## MRPS2, Mitochondrial ribosomal protein S2 in Gallus gallus

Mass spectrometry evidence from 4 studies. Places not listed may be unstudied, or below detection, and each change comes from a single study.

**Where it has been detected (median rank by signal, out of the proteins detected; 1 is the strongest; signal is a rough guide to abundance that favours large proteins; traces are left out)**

  DT40 cells [no. 1400 of 4100 (1 study)]
  liver [no. 2300 of 5300 (1 study)]
  midbrain [no. 2900 of 5800 (1 study)]

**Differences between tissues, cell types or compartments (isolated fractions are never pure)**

  Gallus gallus embryo cells; migrasomes (trypsin) vs cell body: 2.1x higher (n=2)